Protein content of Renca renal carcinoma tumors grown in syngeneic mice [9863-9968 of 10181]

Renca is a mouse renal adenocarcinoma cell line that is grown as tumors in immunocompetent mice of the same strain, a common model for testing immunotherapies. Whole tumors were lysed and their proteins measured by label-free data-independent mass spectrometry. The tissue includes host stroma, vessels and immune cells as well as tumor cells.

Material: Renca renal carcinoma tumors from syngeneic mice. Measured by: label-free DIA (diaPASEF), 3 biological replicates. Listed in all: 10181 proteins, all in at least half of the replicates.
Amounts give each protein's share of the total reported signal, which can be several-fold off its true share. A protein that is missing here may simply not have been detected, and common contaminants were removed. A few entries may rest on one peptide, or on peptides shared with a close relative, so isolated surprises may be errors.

| gene name | protein id | protein | share (ppm) | found in |
| --- | --- | --- | --- | --- |
| Slc2a9 | Q3T9X0 | Solute carrier family 2, facilitated glucose transporter member 9 | 0.54 | 3/3 |
| Arhgap8 | Q9CXP4 | Rho GTPase-activating protein 8 | 0.54 | 2/3 |
| Zbtb41 | Q811F1 | Zinc finger and BTB domain-containing protein 41 | 0.54 | 3/3 |
| Znf513 | Q6PD29 | Zinc finger protein 513 | 0.54 | 2/3 |
| Slc19a2 | Q9EQN9 | Thiamine transporter 1 | 0.54 | 2/3 |
| Tef | Q9JLC6 | Thyrotroph embryonic factor | 0.54 | 3/3 |
| Disp2 | Q8CIP5 | Protein dispatched homolog 2 | 0.54 | 3/3 |
| Cep83 | Q9D5R3 | Centrosomal protein of 83 kDa | 0.53 | 2/3 |
| Ccn4 | O54775 | CCN family member 4 | 0.53 | 3/3 |
| Stbd1 | Q8C7E7 | Starch-binding domain-containing protein 1 | 0.53 | 3/3 |
| Acnat1 | A2AKK5 | Acyl-coenzyme A amino acid N-acyltransferase 1 | 0.53 | 3/3 |
| Plekhn1 | Q8C886 | Probable pleckstrin homology domain-containing family N member 1 | 0.53 | 3/3 |
| A2m | Q6GQT1 | Alpha-2-macroglobulin-P | 0.53 | 2/3 |
| Limch1 | Q3UH68 | LIM and calponin homology domains-containing protein 1 | 0.52 | 2/3 |
| Serpini2 | Q9JK88 | Serpin I2 | 0.52 | 2/3 |
| Katnbl1 | Q9CWJ3 | KATNB1-like protein 1 | 0.52 | 3/3 |
| Bcl2l11 | O54918 | Bcl-2-like protein 11 | 0.52 | 3/3 |
| P01809 | P01809 | Ig heavy chain V region X24 | 0.51 | 3/3 |
| Flrt3 | Q8BGT1 | Leucine-rich repeat transmembrane protein FLRT3 | 0.51 | 2/3 |
| Sfmbt1 | Q9JMD1 | Scm-like with four MBT domains protein 1 | 0.51 | 2/3 |
| Lysmd1 | Q9D0E3 | LysM and putative peptidoglycan-binding domain-containing protein 1 | 0.51 | 3/3 |
| Bcorl1 | A2AQH4 | BCL-6 corepressor-like protein 1 | 0.51 | 3/3 |
| Galnt16 | Q9JJ61 | Polypeptide N-acetylgalactosaminyltransferase 16 | 0.51 | 2/3 |
| Mid2 | Q9QUS6 | Probable E3 ubiquitin-protein ligase MID2 | 0.51 | 2/3 |
| Slc2a13 | Q3UHK1 | Proton myo-inositol cotransporter | 0.51 | 2/3 |
| Mknk2 | Q8CDB0 | MAP kinase-interacting serine/threonine-protein kinase 2 | 0.51 | 3/3 |
| Asxl1 | P59598 | Polycomb group protein ASXL1 | 0.5 | 2/3 |
| Abcg3 | Q99P81 | ATP-binding cassette sub-family G member 3 | 0.5 | 2/3 |
| Tpsab1 | Q02844 | Tryptase | 0.5 | 3/3 |
| Eif1b | Q9CXU9 | Eukaryotic translation initiation factor 1b | 0.5 | 3/3 |
| Gypc | Q78HU7 | Glycophorin-C | 0.5 | 3/3 |
| Crybb1 | Q9WVJ5 | Beta-crystallin B1 | 0.5 | 3/3 |
| Ackr3 | P56485 | Atypical chemokine receptor 3 | 0.5 | 3/3 |
| Cldn2 | O88552 | Claudin-2 | 0.5 | 2/3 |
| Grap | Q9CX99 | GRB2-related adapter protein | 0.5 | 3/3 |
| Irs2 | P81122 | Insulin receptor substrate 2 | 0.49 | 3/3 |
| Nectin4 | Q8R007 | Nectin-4 | 0.49 | 3/3 |
| Mcm9 | Q2KHI9 | DNA helicase MCM9 | 0.49 | 3/3 |
| Sema3c | Q62181 | Semaphorin-3C | 0.49 | 2/3 |
| Poll | Q9QXE2 | DNA polymerase lambda | 0.49 | 2/3 |
| Abca17 | E9PX95 | ATP-binding cassette sub-family A member 17 | 0.48 | 3/3 |
| Irf4 | Q64287 | Interferon regulatory factor 4 | 0.48 | 2/3 |
| Rnf169 | E9Q7F2 | E3 ubiquitin-protein ligase RNF169 | 0.48 | 3/3 |
| Capn6 | O35646 | Calpain-6 | 0.48 | 3/3 |
| Tasor2 | Q5DTT3 | Protein TASOR 2 | 0.48 | 3/3 |
| Ccnf | P51944 | Cyclin-F | 0.48 | 2/3 |
| Chrnb3 | Q8BMN3 | Neuronal acetylcholine receptor subunit beta-3 | 0.48 | 2/3 |
| Armcx2 | Q6A058 | Armadillo repeat-containing X-linked protein 2 | 0.47 | 2/3 |
| Zap70 | P43404 | Tyrosine-protein kinase ZAP-70 | 0.47 | 3/3 |
| Casp8ap2 | Q9WUF3 | CASP8-associated protein 2 | 0.47 | 2/3 |
| Inhba | Q04998 | Inhibin beta A chain | 0.47 | 3/3 |
| Prr3 | Q811B5 | Proline-rich protein 3 | 0.47 | 2/3 |
| Znf664 | Q4VA44 | Zinc finger protein 664 | 0.47 | 2/3 |
| P01759 | P01759 | Ig heavy chain V region BCL1 | 0.47 | 3/3 |
| Dusp23 | Q6NT99 | Dual specificity protein phosphatase 23 | 0.47 | 3/3 |
| Asb1 | Q9WV74 | Ankyrin repeat and SOCS box protein 1 | 0.47 | 3/3 |
| Pde1b | Q01065 | Dual specificity calcium/calmodulin-dependent 3',5'-cyclic nucleotide phosphodiesterase 1B | 0.46 | 2/3 |
| Dnajb5 | O89114 | DnaJ homolog subfamily B member 5 | 0.46 | 2/3 |
| Zswim1 | Q9CWV7 | Zinc finger SWIM domain-containing protein 1 | 0.46 | 3/3 |
| P01643 | P01643 | Ig kappa chain V-V region MOPC 173 | 0.46 | 2/3 |
| Osbpl10 | S4R1M9 | Oxysterol-binding protein-related protein 10 | 0.46 | 3/3 |
| Kdr | P35918 | Vascular endothelial growth factor receptor 2 | 0.46 | 2/3 |
| Taf1c | Q6PDZ2 | TATA box-binding protein-associated factor RNA polymerase I subunit C | 0.45 | 3/3 |
| N4bp2l2 | Q8JZS6 | NEDD4-binding protein 2-like 2 | 0.45 | 3/3 |
| Trim66 | Q924W6 | Tripartite motif-containing protein 66 | 0.45 | 2/3 |
| Ash1l | Q99MY8 | Histone-lysine N-methyltransferase ASH1L | 0.45 | 3/3 |
| Dtna | Q9D2N4 | Dystrobrevin alpha | 0.45 | 2/3 |
| Zc3h6 | Q8BYK8 | Zinc finger CCCH domain-containing protein 6 | 0.45 | 3/3 |
| Irf1 | P15314 | Interferon regulatory factor 1 | 0.45 | 3/3 |
| Morc4 | Q8BMD7 | MORC family CW-type zinc finger protein 4 | 0.45 | 3/3 |
| Nlrc5 | C3VPR6 | Protein NLRC5 | 0.45 | 3/3 |
| Arl4a | P61213 | ADP-ribosylation factor-like protein 4A | 0.45 | 3/3 |
| Ankrd9 | Q8BH83 | Ankyrin repeat domain-containing protein 9 | 0.45 | 2/3 |
| Gata6 | Q61169 | Transcription factor GATA-6 | 0.45 | 2/3 |
| Gtdc1 | Q8BW56 | tRNA-queuosine alpha-mannosyltransferase | 0.44 | 2/3 |
| Pnma5 | Q5DTT8 | Paraneoplastic antigen-like protein 5 | 0.44 | 2/3 |
| Smo | P56726 | Protein smoothened | 0.44 | 2/3 |
| P01896 | P01896 | H-2 class I histocompatibility antigen, alpha chain | 0.44 | 2/3 |
| Tmem17 | Q8K0U3 | Transmembrane protein 17 | 0.44 | 2/3 |
| Ubxn2a | Q99KJ0 | UBX domain-containing protein 2A | 0.44 | 2/3 |
| Znf568 | E9PYI1 | Zinc finger protein 568 | 0.44 | 3/3 |
| Igh-VJ558 | P01758 | Ig heavy chain V region 108A | 0.44 | 3/3 |
| Shroom1 | Q5SX79 | Protein Shroom1 | 0.44 | 2/3 |
| Neurl2 | Q9D0S4 | Neuralized-like protein 2 | 0.44 | 3/3 |
| Egr1 | P08046 | Early growth response protein 1 | 0.44 | 2/3 |
| Mmrn1 | B2RPV6 | Multimerin-1 | 0.44 | 2/3 |
| Bdp1 | Q571C7 | Transcription factor TFIIIB component B'' homolog | 0.44 | 3/3 |
| Lrp12 | Q8BUJ9 | Low-density lipoprotein receptor-related protein 12 | 0.44 | 2/3 |
| Cc2d2a | Q8CFW7 | Coiled-coil and C2 domain-containing protein 2A | 0.43 | 3/3 |
| Kiaa1328 | Q6NZK5 | Protein hinderin | 0.43 | 3/3 |
| Plxnc1 | Q9QZC2 | Plexin-C1 | 0.43 | 3/3 |
| Akt3 | Q9WUA6 | RAC-gamma serine/threonine-protein kinase | 0.42 | 2/3 |
| Fgd1 | P52734 | FYVE, RhoGEF and PH domain-containing protein 1 | 0.42 | 2/3 |
| Anapc13 | Q8R034 | Anaphase-promoting complex subunit 13 | 0.42 | 2/3 |
| Serpina11 | Q8CIE0 | Serpin A11 | 0.42 | 2/3 |
| Zgrf1 | Q0VGT4 | 5'-3' DNA helicase ZGRF1 | 0.42 | 2/3 |
| Ngfr | Q9Z0W1 | Tumor necrosis factor receptor superfamily member 16 | 0.42 | 3/3 |
| Ankrd1 | Q9CR42 | Ankyrin repeat domain-containing protein 1 | 0.41 | 2/3 |
| Faap24 | Q8BHL6 | Fanconi anemia core complex-associated protein 24 | 0.41 | 3/3 |
| Reck | Q9Z0J1 | Reversion-inducing cysteine-rich protein with Kazal motifs | 0.41 | 3/3 |
| Tmem98 | Q91X86 | Transmembrane protein 98 | 0.41 | 3/3 |
| Dedd | Q9Z1L3 | Death effector domain-containing protein | 0.41 | 3/3 |
| Slc19a3 | Q99PL8 | Thiamine transporter 2 | 0.41 | 3/3 |
| Hipk3 | Q9ERH7 | Homeodomain-interacting protein kinase 3 | 0.41 | 3/3 |
| Mfap4 | Q9D1H9 | Microfibril-associated glycoprotein 4 | 0.41 | 3/3 |
| Lef1 | P27782 | Lymphoid enhancer-binding factor 1 | 0.41 | 2/3 |